## Zinc finger protein 687 (Znf687) in Mus musculus [Q9D2D7]

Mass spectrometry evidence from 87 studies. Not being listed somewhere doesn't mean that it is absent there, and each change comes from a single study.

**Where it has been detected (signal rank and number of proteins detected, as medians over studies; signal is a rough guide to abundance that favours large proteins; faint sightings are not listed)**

hepatoma cells  rank 2400 of 8600 (1 study)
bone marrow inflammatory monocytes  rank 2200 of 6700 (1 study)
mini-oocytes  rank 2200 of 6000 (1 study)
spermatogonia  rank 2600 of 5900 (2 studies, 2000 to 3200)
fetal liver HSPCs  rank 2100 of 3800 (1 study)
colon epithelium (Mus musculus with Citrobacter rodentium)  rank 2700 of 6300 (1 study)
blood progenitor cells  rank 3200 of 8300 (1 study)
T cells  rank 2800 of 6100 (1 study)
posterior presomitic mesoderm  rank 3300 of 7400 (1 study)
natural killer cells  rank 2700 of 4600 (1 study)
embryo  rank 3000 of 5700 (1 study)
somites  rank 3500 of 7500 (1 study)
anterior presomitic mesoderm  rank 3600 of 7500 (1 study)
primary neurons  rank 4100 of 9200 (1 study)
head  rank 3200 of 5800 (1 study)
B cells  rank 3700 of 7500 (1 study)
mIMCD-3 cells  rank 2900 of 4700 (1 study)
embryo head  rank 3700 of 7400 (1 study)
colon epithelial cells  rank 3700 of 7300 (2 studies, 3400 to 4100)
ML-1 cells  rank 3800 of 7000 (1 study)
E0771 cells  rank 3500 of 6000 (1 study)
MIN6 cells  rank 3500 of 5600 (2 studies, 1900 to 5100)
gastruloids  rank 3500 of 5500 (1 study)
bone marrow-derived macrophages  rank 4300 of 7800 (1 study)
microglia  rank 4100 of 7000 (3 studies, 3900 to 6500)
MH22a cells  rank 3900 of 6300 (1 study)
BMA3.1A7 cells  rank 3800 of 5500 (1 study)
immortalized bone marrow-derived macrophages  rank 4000 of 6300 (1 study)
pancreatic epithelial cells  rank 3700 of 5400 (1 study)
RAW264.7 cells  rank 4100 of 6200 (1 study)
NSC-34 cells  rank 4200 of 6300 (1 study)
pancreatic cancer cells  rank 4400 of 7100 (1 study)
Th2 cells  rank 4500 of 7200 (2 studies, 4300 to 4600)
BV-2 cells  rank 4100 of 6100 (2 studies)
lymph node T cells  rank 4500 of 7000 (1 study)
spermatocytes  rank 4500 of 7000 (1 study)
embryonic stem cells  rank 4400 of 6800 (5 studies, 2300 to 5000)
podocytes  rank 4800 of 7400 (1 study)
MutuDC cells  rank 4500 of 6400 (1 study)
CD4+ T cells  rank 4800 of 7400 (3 studies, 4100 to 5100)
cerebellum  rank 4800 of 7000 (2 studies, 4700 to 4800)
brain  rank 5600 of 9400 (3 studies, 5000 to 6900)
intestinal epithelial cells  rank 4900 of 7300 (1 study)
IMG microglial cells  rank 5100 of 7700 (2 studies, 5000 to 5300)
CD8+ T cells  rank 5000 of 7400 (2 studies, 4900 to 5200)
embryonic fibroblasts  rank 5200 of 7700 (3 studies, 2600 to 5600)
ovary  rank 5400 of 7900 (1 study)
kidney  rank 5700 of 8700 (2 studies, 4500 to 6900)
testis  rank 6100 of 9600 (2 studies, 5800 to 6400)
glomeruli  rank 6400 of 9700 (1 study)
lung  rank 6600 of 9700 (1 study)

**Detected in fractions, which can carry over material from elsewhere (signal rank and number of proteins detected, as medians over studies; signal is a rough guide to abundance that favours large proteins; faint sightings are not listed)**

embryonic stem cells, chromatin  rank 910 of 3400 (3 studies, 740 to 1900)
brain, pericentric heterochromatin  rank 850 of 2800 (1 study)
epiblast stem cells, chromatin  rank 1100 of 4000 (1 study)
C2C12 cells, nucleus  rank 1600 of 5800 (1 study)
pluripotent stem cells, chromatin  rank 1600 of 5600 (1 study)

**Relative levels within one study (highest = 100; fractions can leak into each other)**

fractions of neural stem cells: nucleus 100, whole 27, cytosol 8

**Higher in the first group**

anti-CD40 + IL-4 (40 h) vs naive — B cells purified from lymph nodes of adult C57BL/6 mice — 1.6-fold (n=3)
anti-IgM + IL-4 (40 h) vs naive — B cells purified from lymph nodes of adult C57BL/6 mice — 1.5-fold (n=3)
CYLD-deficient vs wild-type, day 3 of reprogramming — mouse embryonic fibroblasts and early iPSC colonies during reprogramming with Yamanaka factors — 1.6-fold (n=3)
CYLD-deficient vs wild-type, day 4 of reprogramming — mouse embryonic fibroblasts and early iPSC colonies during reprogramming with Yamanaka factors — 2.3-fold (n=3)
72 h of epiblast-like cell induction vs untreated — mouse embryonic stem cells (E14TG2a) differentiated towards epiblast-like cells — 3.9-fold (n=4)
2i + LIF medium vs serum + LIF medium — chromatin purified by SPACE from 46C mouse embryonic stem cells — 1.7-fold (n=2)
2i + LIF medium vs serum + LIF medium — 46C mouse embryonic stem cells — 1.8-fold (n=2)
72 h vs 0 h — mouse embryonic stem cell-derived gastruloids — 1.9-fold (n=3)
96 h vs 0 h — mouse embryonic stem cell-derived gastruloids — 1.6-fold (n=3)
120 h vs 0 h — mouse embryonic stem cell-derived gastruloids — 1.6-fold (n=3)
bleomycin (21 days) vs PBS, in wild type — lung of adult C57BL/6J mice — 1.6-fold (n=3)
early diplotene vs late pachytene spermatocytes — sorted male germ cells from mouse testis — 3.4-fold (n=3)

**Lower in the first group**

day 3 vs day 0 of reprogramming, CYLD-deficient — mouse embryonic fibroblasts and early iPSC colonies during reprogramming with Yamanaka factors — 1.8-fold (n=3)
differentiated (Wnt inhibition, IWP-2) vs crypt-like (Wnt stimulation, CHIR99021) — mini-gut organoids grown in Matrigel from mouse Lgr5+ intestinal stem cells — 1.5-fold (n=3)
Adh5 knockout vs wild type, both bleomycin-treated — lung of adult C57BL/6J mice — 1.5-fold (n=3)
IgE, IL-4 and IL-33 vs untreated — cultured primary mouse mast cells — 1.5-fold (n=4)
osmotic stress (sucrose 450 mosm/L, 24 h) vs control medium, both mock transfected — mouse embryonic fibroblast (MEF) cells — 1.8-fold (n=5)
zygotene vs leptotene spermatocytes — sorted male germ cells from mouse testis — 1.6-fold (n=3)

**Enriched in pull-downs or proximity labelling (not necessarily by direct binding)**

BirA*-Roquin-1 pull-down vs BirA* alone — streptavidin pull-downs of BirA*-fusion proximity labeling in mouse embryonic fibroblasts (MEFs) — 5.6-fold (n=4)
Mta2-GFP pull-down vs untagged control pull-down — anti-GFP pull-downs from nuclear extracts of mouse E14 embryonic stem cells — quantified only in Mta2 bait (n=3, technical repeats)
Mta3-FLAG pull-down vs untagged control pull-down — anti-FLAG pull-downs from nuclear extracts of mouse E14 embryonic stem cells — 19-fold (n=3, technical repeats)
BirA*-LSD1 pull-down vs BirA*-NLS, before retinoic acid — streptavidin pull-downs from mouse embryonic stem cells stably expressing BirA* fusion proteins — 14-fold (n=4)
BirA*-LSD1 pull-down vs BirA*-NLS, retinoic acid for 24 h — streptavidin pull-downs from mouse embryonic stem cells stably expressing BirA* fusion proteins — 5.3-fold (n=4)
BirA*-LSD1 pull-down vs BirA*-NLS, retinoic acid for 66 h — streptavidin pull-downs from mouse embryonic stem cells stably expressing BirA* fusion proteins — 8.5-fold (n=4)
emGFP-RBM15 pull-down (doxycycline-induced) vs uninduced control pull-down — anti-GFP pull-downs from nuclear extracts of mouse embryonic stem cells carrying inducible emGFP-RBM15 — 2.6-fold (n=2)
MBD3-3xFLAG pull-down vs untagged control pull-down — anti-FLAG pull-downs from nuclear extract of mouse epiblast stem cells — 44-fold (n=3)

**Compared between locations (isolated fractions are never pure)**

nucleus vs whole cell input — mouse neural stem cells — 3.8-fold higher (n=4)
nucleus vs cytosol — mouse neural stem cells — 12-fold higher (n=4)

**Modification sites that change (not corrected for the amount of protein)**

S104 phosphorylation (Q9D2D7): JAK2 V617F vs wild-type JAK2, both untreated — mouse Ba/F3 pro-B cells expressing JAK2 — 1.6-fold higher (n=4)
S104 phosphorylation (Q9D2D7): 72 h of epiblast-like cell induction vs untreated — mouse embryonic stem cells (E14TG2a) differentiated towards epiblast-like cells — 2.5-fold higher (n=4)
S1084 phosphorylation (Q9D2D7): ruxolitinib and EPO vs EPO alone, wild-type JAK2 — mouse Ba/F3 pro-B cells expressing JAK2 — 1.8-fold lower (n=4)
S1086 phosphorylation (Q9D2D7): 32 °C vs 37 °C, both in 350 mOsm/l medium — quiescent primary lung fibroblasts from mice, grown to confluence in culture — 2-fold higher (n=2)
S1118 phosphorylation (Q9D2D7): acetylcholine (30 min) vs untreated — isolated pancreatic islets of mice — 2.2-fold higher (n=3)
S1120 phosphorylation (Q9D2D7): insulin (100 nM, 10 min) vs no insulin, in control cells — mouse 3T3-L1 adipocytes differentiated in culture — quantified only in control insulin (n=6)
S1184 and/or S1191 phosphorylation (Q9D2D7): EPO vs untreated, wild-type JAK2 — mouse Ba/F3 pro-B cells expressing JAK2 — 2.1-fold lower (n=4)
S1184 and/or S1191 phosphorylation (Q9D2D7): ruxolitinib and EPO vs EPO alone, wild-type JAK2 — mouse Ba/F3 pro-B cells expressing JAK2 — 3.3-fold higher (n=4)
S1184 and/or S1191 phosphorylation (Q9D2D7): 72 h of epiblast-like cell induction vs untreated — mouse embryonic stem cells (E14TG2a) differentiated towards epiblast-like cells — 4.2-fold higher (n=4)
S1211 phosphorylation (Q9D2D7): 72 h of epiblast-like cell induction vs untreated — mouse embryonic stem cells (E14TG2a) differentiated towards epiblast-like cells — 2.3-fold higher (n=4)
S228 phosphorylation (Q9D2D7): TrkC D240A;D242A knock-in vs wild type — cortex of 4-6 week-old mice — 1.6-fold lower (n=4)
S242 phosphorylation (Q9D2D7): Ybx1 shRNA knockdown vs non-targeting shRNA — mouse Ba/F3 pro-B cells expressing JAK2 V617F — 2.3-fold lower (n=4)
S242 phosphorylation (Q9D2D7): 72 h of epiblast-like cell induction vs untreated — mouse embryonic stem cells (E14TG2a) differentiated towards epiblast-like cells — 2.8-fold higher (n=4)
S243 phosphorylation (Q9D2D7): ruxolitinib and EPO vs EPO alone, wild-type JAK2 — mouse Ba/F3 pro-B cells expressing JAK2 — 1.9-fold higher (n=4)
S243 phosphorylation (Q9D2D7): 72 h of epiblast-like cell induction vs untreated — mouse embryonic stem cells (E14TG2a) differentiated towards epiblast-like cells — 7.1-fold higher (n=4)
S254 phosphorylation (Q9D2D7): ruxolitinib and EPO vs EPO alone, wild-type JAK2 — mouse Ba/F3 pro-B cells expressing JAK2 — 2.2-fold higher (n=4)
S254 phosphorylation (Q9D2D7): 72 h of epiblast-like cell induction vs untreated — mouse embryonic stem cells (E14TG2a) differentiated towards epiblast-like cells — 2.9-fold higher (n=4)
S266 phosphorylation (Q9D2D7): JAK2 V617F vs wild-type JAK2, both untreated — mouse Ba/F3 pro-B cells expressing JAK2 — 2.8-fold lower (n=4)
S266 phosphorylation (Q9D2D7): EPO vs untreated, wild-type JAK2 — mouse Ba/F3 pro-B cells expressing JAK2 — 3.6-fold lower (n=4)
S271 phosphorylation (Q9D2D7): Ybx1 shRNA knockdown vs non-targeting shRNA — mouse Ba/F3 pro-B cells expressing JAK2 V617F — 2.7-fold lower (n=4)
S275 phosphorylation (Q9D2D7): JAK2 V617F vs wild-type JAK2, both untreated — mouse Ba/F3 pro-B cells expressing JAK2 — 3.5-fold lower (n=4)
S275 phosphorylation (Q9D2D7): EPO vs untreated, wild-type JAK2 — mouse Ba/F3 pro-B cells expressing JAK2 — 2.4-fold lower (n=4)
S275 phosphorylation (Q9D2D7): 72 h of epiblast-like cell induction vs untreated — mouse embryonic stem cells (E14TG2a) differentiated towards epiblast-like cells — 2.7-fold higher (n=4)
S351 phosphorylation (Q9D2D7): insulin (100 nM, 10 min) vs no insulin, in control cells — mouse 3T3-L1 adipocytes differentiated in culture — 1.9-fold higher (n=6)
S351 phosphorylation (Q9D2D7): 32 °C vs 37 °C, both in 350 mOsm/l medium — quiescent primary lung fibroblasts from mice, grown to confluence in culture — 1.3-fold lower (n=2)
S374 phosphorylation (Q9D2D7): Ybx1 shRNA knockdown vs non-targeting shRNA — mouse Ba/F3 pro-B cells expressing JAK2 V617F — 1.6-fold lower (n=4)
S374 phosphorylation (Q9D2D7): 5 min of epiblast-like cell induction vs untreated — mouse embryonic stem cells (E14TG2a) differentiated towards epiblast-like cells — 3.9-fold higher (n=4)
S374 phosphorylation (Q9D2D7): 30 min of epiblast-like cell induction vs untreated — mouse embryonic stem cells (E14TG2a) differentiated towards epiblast-like cells — 3.6-fold higher (n=4)
S374 phosphorylation (Q9D2D7): 72 h of epiblast-like cell induction vs untreated — mouse embryonic stem cells (E14TG2a) differentiated towards epiblast-like cells — 2.5-fold higher (n=4)
S374 phosphorylation (Q9D2D7): Fgfr2 lacking exon 18 overexpression vs GFP — mouse NMuMG mammary epithelial cells stably expressing the indicated construct — 1.5-fold lower (n=4)
S71 phosphorylation (Q9D2D7): EPO vs untreated, wild-type JAK2 — mouse Ba/F3 pro-B cells expressing JAK2 — 2.2-fold lower (n=4)
T377 phosphorylation (Q9D2D7): insulin (100 nM, 10 min) vs no insulin, in control cells — mouse 3T3-L1 adipocytes differentiated in culture — quantified only in control insulin (n=6)
T377 phosphorylation (Q9D2D7): MEK inhibitor vs DMSO — mouse Ba/F3 pro-B cells expressing JAK2 V617F — 1.9-fold lower (n=4)
T432 phosphorylation (Q9D2D7): ruxolitinib and EPO vs EPO alone, wild-type JAK2 — mouse Ba/F3 pro-B cells expressing JAK2 — quantified only in WT EPO (n=4)
T432 phosphorylation (Q9D2D7): MEK inhibitor vs DMSO — mouse Ba/F3 pro-B cells expressing JAK2 V617F — quantified only in MEK inhibitor (n=4)
T432 phosphorylation (Q9D2D7): Ybx1 shRNA knockdown vs non-targeting shRNA — mouse Ba/F3 pro-B cells expressing JAK2 V617F — 1.7-fold lower (n=4)